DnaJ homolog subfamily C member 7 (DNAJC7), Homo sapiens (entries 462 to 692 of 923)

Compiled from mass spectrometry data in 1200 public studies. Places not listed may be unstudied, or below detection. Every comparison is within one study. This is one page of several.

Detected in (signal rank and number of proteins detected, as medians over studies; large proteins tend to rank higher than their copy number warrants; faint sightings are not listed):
- brainstem organoids  no. 1300 of 3000 (1 study)
- mobilized peripheral blood CD34+ cells  no. 2200 of 8300 (1 study)
- HPDE cells  no. 1200 of 2500 (1 study)
- lentoid bodies  no. 2300 of 8700 (1 study)
- MKN cells  no. 1100 of 2200 (1 study)
- coronary artery endothelial cells  no. 1700 of 4700 (3 studies, 640 to 2400)
- pancreatic duct-like organoids  no. 1800 of 5200 (2 studies, 1200 to 2300)
- Panc-1 cells  no. 1900 of 5900 (7 studies, 1200 to 2500)
- activated CD4+ T cells  no. 1400 of 3400 (1 study)
- keratinocytes  no. 1600 of 4100 (6 studies, 700 to 1900)
- patient-derived tumoroids  no. 2000 of 6600 (1 study)
- T47D cells  no. 1600 of 4300 (8 studies, middle half 1200 to 1800)
- mature monocyte-derived dendritic cells (Homo sapiens with human herpesvirus 2)  no. 1500 of 3800 (1 study)
- H226 cells  no. 1400 of 3100 (1 study)
- H441 cells  no. 2200 of 7700 (2 studies, 1900 to 2500)
- fibroblasts  no. 2100 of 6800 (5 studies, 1100 to 2700)
- monocyte-derived mature dendritic cells (Homo sapiens with Human alphaherpesvirus 1)  no. 1600 of 3900 (1 study)
- THP-1 cells (Homo sapiens with Mycobacterium marinum)  no. 1400 of 3100 (1 study)
- bone marrow plasma cells  no. 1800 of 4900 (2 studies, 1100 to 2400)
- lung  no. 2100 of 7300 (4 studies, 1600 to 3300)
- HGEK-16 gingival keratinocytes (Homo sapiens with Aggregatibacter actinomycetemcomitans)  no. 1400 of 3300 (1 study)
- dermal fibroblasts  no. 1900 of 5700 (9 studies, middle half 1700 to 2600)
- HFF-1 cells  no. 1700 of 4700 (4 studies, 1600 to 2800)
- iPSC-derived midbrain progenitor cells  no. 2100 of 6700 (1 study)
- 143B cells  no. 1700 of 4500 (1 study)
- monocyte-derived dendritic cells  no. 1200 of 2100 (1 study)
- neurons  no. 1900 of 5800 (1 study)
- peripheral blood AML blasts  no. 1900 of 5500 (1 study)
- HGEK-16 gingival keratinocytes (Homo sapiens with Aggregatibacter aphrophilus with Aggregatibacter actinomycetemcomitans)  no. 1500 of 3300 (1 study)
- breast cell lines  no. 1200 of 2300 (1 study)
- colon goblet cells  no. 2100 of 6800 (1 study)
- WaGa cells (Homo sapiens with Merkel cell polyomavirus)  no. 1600 of 4200 (1 study)
- A673 cells  no. 2000 of 5900 (2 studies, 1300 to 2600)
- brain endothelial cells  no. 2400 of 8500 (1 study)
- cultured breast cell line  no. 2100 of 6900 (1 study)
- CD4+ CAR-T cells  no. 1800 of 5100 (1 study)
- mesangial cells  no. 2100 of 6800 (1 study)
- H4 cells  no. 1800 of 5100 (1 study)
- BEAS-2B cells  no. 1300 of 2500 (3 studies, 470 to 1300)
- PC-3 cells  no. 2000 of 5800 (10 studies, middle half 1600 to 2100)
- organotypic epidermis  no. 2100 of 6700 (1 study)
- Capan-2 cells  no. 1600 of 3700 (2 studies, 1400 to 1700)
- NCI-H292 cells  no. 2000 of 6000 (1 study)
- PNT1A cells  no. 1900 of 5300 (1 study)
- monocytes  no. 1400 of 3000 (3 studies, 800 to 1800)
- Merkel cell carcinoma xenograft tumor (Homo sapiens with Mus musculus)  no. 2700 of 11000 (1 study)
- metastatic pancreatic ductal adenocarcinoma tumor  no. 2200 of 7000 (1 study)
- NIH:OVCAR-3 cells  no. 1800 of 4900 (1 study)
- intermediate monocytes  no. 1700 of 4100 (1 study)
- 2102Ep cells  no. 1500 of 3200 (1 study)
- colon organoids  no. 1900 of 5400 (2 studies, 1700 to 2200)
- Huh7 cells (Homo sapiens with Poliovirus)  no. 1100 of 1800 (1 study)
- hippocampus  no. 1700 of 4200 (3 studies, 860 to 2900)
- MDA-MB-415 cells  no. 1700 of 4000 (1 study)
- low-grade serous ovarian cancer cells  no. 1500 of 3400 (1 study)
- kidney endothelial cells  no. 2400 of 8500 (1 study)
- MKL-1 cells (Homo sapiens with Merkel cell polyomavirus)  no. 1700 of 3900 (1 study)
- cardiac endothelial cells  no. 2500 of 8400 (1 study)
- lung endothelial cells  no. 2500 of 8500 (1 study)
- iPSC-derived microglia  no. 2200 of 6500 (3 studies, 610 to 2200)
- right atrium  no. 1900 of 5200 (2 studies, 1500 to 2400)
- honeycomb cyst airway  no. 1600 of 3500 (1 study)
- Huh7 cells (Homo sapiens with Zika virus)  no. 1100 of 1800 (1 study)
- kidney cortex  no. 2100 of 6200 (1 study)
- HFF-1 cells (Homo sapiens with Human betaherpesvirus 5)  no. 1900 of 5100 (1 study)
- astrocytes (Homo sapiens with Severe acute respiratory syndrome coronavirus 2)  no. 2000 of 5600 (1 study)
- iPSC-derived midbrain dopaminergic neurons  no. 2200 of 6800 (2 studies, 2000 to 2400)
- myotubes  no. 1600 of 3500 (2 studies, 1400 to 1800)
- pelvis bone marrow  no. 2000 of 5500 (1 study)
- BxPC-3 cells  no. 1600 of 3300 (3 studies, 1400 to 1600)
- kidney tubulointerstitium  no. 2200 of 6800 (1 study)
- HGEK-16 gingival keratinocytes  no. 1500 of 3100 (1 study)
- endothelial colony forming cells  no. 2500 of 8300 (1 study)
- trophectoderm stem cells  no. 1500 of 3000 (1 study)
- hepatic stellate cells  no. 2200 of 6400 (1 study)
- astrocytes (Homo sapiens with Human immunodeficiency virus 1 with Severe acute respiratory syndrome coronavirus 2)  no. 2000 of 5600 (1 study)
- iPSC-derived astrocytes  no. 2300 of 6800 (4 studies, 1800 to 3200)
- umbilical vein endothelial cells  no. 2000 of 5400 (5 studies, 1300 to 2900)
- NCI-H838 cells  no. 1600 of 3100 (1 study)
- SW48 cells  no. 1600 of 3400 (1 study)
- iPSC-derived cortical neurons  no. 2100 of 5500 (2 studies, 1700 to 2500)
- epidermis  no. 1400 of 2600 (1 study)
- colon  no. 1900 of 4400 (3 studies, 1800 to 2200)
- SK-N-SH cells (Homo sapiens with West Nile virus)  no. 1600 of 3200 (1 study)
- UPMM3 cells  no. 1600 of 3200 (1 study)
- bone marrow leukemic blasts  no. 1300 of 2200 (1 study)
- OMM2.3 cells  no. 1600 of 3300 (1 study)
- microglia  no. 2400 of 7200 (1 study)
- left atrium  no. 2100 of 5300 (1 study)
- tumor interstitial fluid  no. 1400 of 2200 (1 study)
- iPSC-derived cardiomyocytes  no. 2300 of 6200 (5 studies, 1300 to 4000)
- Hs 766T cells  no. 1400 of 2400 (2 studies)
- RH36 cells  no. 1900 of 4300 (1 study)
- skeletal muscle fibers  no. 1400 of 2400 (1 study)
- heart left ventricle  no. 2400 of 6800 (2 studies, 1100 to 3600)
- HFF-1 cells (Homo sapiens with Monkeypox virus)  no. 1600 of 3000 (1 study)
- BJ fibroblasts  no. 1400 of 2500 (1 study)
- breast tumor  no. 2100 of 5400 (2 studies, 1800 to 2400)
- liver endothelial cells  no. 2700 of 8400 (1 study)
- valve interstitial cells  no. 2500 of 7600 (1 study)
- pancreatic stellate cells  no. 1900 of 4200 (1 study)
- CFPAC-1 cells  no. 1400 of 2200 (2 studies, 1300 to 1400)
- myoblasts  no. 1500 of 2700 (2 studies, 1300 to 1700)
- HCC1937 cells  no. 1900 of 4100 (1 study)
- KGN cells  no. 1900 of 4100 (3 studies, 1800 to 2000)
- hippocampal graft (Homo sapiens with Mus musculus)  no. 2600 of 7600 (1 study)
- skull bone marrow  no. 1900 of 4300 (1 study)
- CD8+ T cells  no. 1600 of 2800 (2 studies, 1300 to 1800)
- CD8+ CAR-T cells  no. 2400 of 6400 (1 study)
- monocyte-derived macrophages  no. 2100 of 5000 (8 studies, middle half 1800 to 2900)
- SK-N-SH cells (Homo sapiens with Japanese encephalitis virus)  no. 1700 of 3200 (1 study)
- lung microvascular endothelial cells  no. 2000 of 4600 (1 study)
- H1944 cells  no. 1500 of 2700 (1 study)
- RERF-LC-KJ cells  no. 1700 of 3300 (1 study)
- myoblasts (Homo sapiens with Zika virus)  no. 1700 of 3300 (1 study)
- SK-N-SH cells  no. 1700 of 3300 (1 study)
- granulosa cells  no. 2000 of 4600 (3 studies, 2000 to 2200)
- iPSC-derived macrophages  no. 2000 of 4500 (4 studies, 1700 to 2500)
- skin fibroblasts  no. 2000 of 4300 (6 studies, 1500 to 2400)
- mature monocyte-derived dendritic cells (Homo sapiens with human herpesvirus 1)  no. 1900 of 3800 (1 study)
- skull  no. 2000 of 4200 (2 studies)
- blood outgrowth endothelial cells  no. 2800 of 8300 (1 study)
- pancreatic islets  no. 2300 of 5800 (2 studies, 1800 to 2900)
- bone marrow mesenchymal stromal cells  no. 2300 of 5800 (1 study)
- VM-Cub-1 cells  no. 1500 of 2400 (1 study)
- TT cells  no. 2800 of 8100 (1 study)
- PANC-1 and stellate cell co-culture  no. 1400 of 2200 (1 study)
- enteroids  no. 2500 of 6300 (1 study)
- soleus muscle  no. 2100 of 4700 (2 studies, 2000 to 2200)
- IMR-90 cells  no. 2700 of 7500 (1 study)
- oral squamous cell carcinoma  no. 2100 of 4600 (1 study)
- ascending colon  no. 1500 of 2300 (1 study)
- memory T cells  no. 2300 of 5500 (1 study)
- primary hepatocytes  no. 2300 of 5400 (2 studies, 2000 to 2600)
- left ventricle  no. 2500 of 6200 (3 studies, 2000 to 2900)
- induced regulatory T cells  no. 1900 of 3500 (1 study)
- kidney tubules  no. 2200 of 5000 (1 study)
- iPSC-derived dopaminergic neurons  no. 2900 of 8800 (1 study)
- cerebral cortex  no. 2400 of 5600 (3 studies, 1900 to 2700)
- frontal cortex  no. 2300 of 5500 (2 studies, 1800 to 2800)
- jejunal enteroids  no. 2600 of 6700 (1 study)
- pancreatic β-like cell spheroids  no. 1500 of 2400 (1 study)
- aortic smooth muscle cells  no. 2300 of 5300 (1 study)
- placenta barrier model  no. 2700 of 7000 (1 study)
- epidermis of skin equivalent  no. 1900 of 3700 (1 study)
- diffuse intrinsic pontine glioma cells  no. 1600 of 2600 (1 study)
- sperm  no. 2300 of 5000 (5 studies, 950 to 4200)
- lung tumor  no. 2400 of 5700 (4 studies, 1500 to 3600)
- iPSC-derived endothelial cells  no. 2700 of 6700 (1 study)
- synovial fibroblasts  no. 2500 of 6000 (1 study)
- OE33 cells  no. 2200 of 4600 (2 studies, 1900 to 2500)
- transplanted colon organoids  no. 2200 of 4700 (1 study)
- OVSAHO cells  no. 2300 of 5000 (1 study)
- white matter  no. 2400 of 5200 (2 studies, 1800 to 2900)
- bronchoalveolar lavage fluid  no. 2200 of 4600 (1 study)
- DKFZ-BT40 cells  no. 2500 of 5600 (1 study)
- naive T cells  no. 2400 of 5400 (1 study)
- right atrial appendage  no. 2100 of 3900 (1 study)
- olfactory neuroepithelial cells  no. 1800 of 2900 (1 study)
- platelets  no. 2000 of 3500 (2 studies, 1800 to 2200)
- colon mucosa  no. 2200 of 4600 (2 studies, 2200 to 2300)
- CuFi-5 cells  no. 2000 of 3700 (1 study)
- OE19 cells  no. 1900 of 3200 (1 study)
- glioblastoma primary cells  no. 1900 of 3200 (1 study)
- thymus  no. 1900 of 3100 (1 study)
- substantia nigra  no. 2400 of 5000 (2 studies, 2000 to 2700)
- neutrophils  no. 1900 of 3200 (3 studies, 1500 to 3200)
- teratoma  no. 2000 of 3400 (1 study)
- dental pulp stem cells  no. 2200 of 4400 (1 study)
- intrahepatic cholangiocarcinoma cell lines  no. 1700 of 2700 (1 study)
- kidney organoids  no. 2000 of 3500 (1 study)
- VCaP cells  no. 2700 of 6300 (2 studies)
- stratum corneum  no. 2000 of 3500 (1 study)
- D283 Med cells  no. 3400 of 9600 (1 study)
- bone marrow mesenchymal progenitor cells  no. 2000 of 3500 (1 study)
- esophageal epithelium  no. 1700 of 2500 (1 study)
- myocardium  no. 2700 of 6000 (1 study)
- blood neutrophils  no. 2300 of 4300 (5 studies, 1100 to 2700)
- stem cell-derived islets  no. 2400 of 4700 (1 study)
- hepatocytes  no. 2200 of 4100 (5 studies, 1800 to 2700)
- exocrine pancreas  no. 2900 of 6700 (1 study)
- macrophages  no. 2100 of 3600 (2 studies, 2000 to 2200)
- Tig120 fibroblasts  no. 2100 of 3500 (1 study)
- lung adenocarcinoma cells  no. 3000 of 7100 (2 studies, 2700 to 3200)
- skin  no. 2300 of 4200 (6 studies, 1200 to 2500)
- IMR-32 cells  no. 2000 of 3200 (1 study)
- dorsolateral prefrontal cortex  no. 1900 of 2800 (1 study)
- regulatory T cells  no. 2000 of 3100 (1 study)
- DKFZ-BT66 cells  no. 2700 of 5700 (1 study)
- brain organoids (Homo sapiens with Oropouche virus)  no. 2600 of 5200 (1 study)
- colorectal tumor  no. 2800 of 6100 (3 studies, 2500 to 3900)
- articular chondrocytes  no. 3100 of 7200 (1 study)
- patient-derived glioblastoma cells  no. 2300 of 4100 (1 study)
- internal thoracic artery endothelial cells  no. 2000 of 3000 (1 study)
- pancreatic stroma  no. 2700 of 5300 (1 study)
- skin tumor  no. 3000 of 6500 (1 study)
- ovarian carcinoma  no. 2500 of 4400 (1 study)
- synovial membrane  no. 3100 of 7000 (1 study)
- cardiac microtissue  no. 2200 of 3300 (1 study)
- intestinal epithelial cell monolayers  no. 2800 of 5500 (1 study)
- heart  no. 2500 of 4400 (2 studies, 2000 to 3000)
- pancreas  no. 3000 of 6200 (3 studies, 2200 to 3700)
- BT40 cells  no. 2600 of 4600 (1 study)
- blood  no. 2200 of 3400 (1 study)
- mammary xenograft tumor (Homo sapiens with Mus musculus)  no. 3500 of 8100 (1 study)
- interventricular septum  no. 2800 of 5400 (1 study)
- liver  no. 2700 of 4700 (11 studies, middle half 2300 to 2900)
- vertebra bone marrow  no. 2800 of 5400 (1 study)
- 451Lu cells  no. 2400 of 4000 (1 study)
- CaOV3 cells  no. 2800 of 5000 (1 study)
- chronic lymphocytic leukemia cells  no. 2400 of 3800 (3 studies, 2000 to 2800)
- skeletal muscle  no. 2600 of 4400 (2 studies, 2500 to 2700)
- HSC-6 cells  no. 2200 of 3200 (1 study)
- ovarian tumor  no. 3400 of 7300 (3 studies, 2300 to 3400)
- brain  no. 2900 of 5100 (3 studies, 2500 to 3300)
- carotid atherosclerotic plaque  no. 2700 of 4400 (1 study)
- liver metastasis  no. 3400 of 7000 (1 study)
- breast  no. 3300 of 6600 (2 studies, 1600 to 5000)
- temporal cortex  no. 3000 of 5300 (1 study)
- anterior lens capsule  no. 3000 of 5500 (1 study)
- PeTa cells  no. 2500 of 3700 (1 study)
- exocrine pancreas parenchyma  no. 3100 of 5900 (1 study)
- dentate gyrus  no. 2900 of 4900 (1 study)
- N/TERT-1 keratinocytes  no. 3500 of 6900 (1 study)
- KURAMOCHI cells  no. 3000 of 5100 (1 study)
- jejunal enterocytes  no. 3300 of 6200 (1 study)
- jejunal mucosa  no. 3400 of 6400 (1 study)
- kidney  no. 2800 of 4500 (3 studies, 2700 to 3300)
- cerebellum  no. 2600 of 3800 (1 study)
- HSMM-C3 cells  no. 2700 of 4100 (1 study)
- peripheral blood leukocytes  no. 2700 of 4100 (1 study)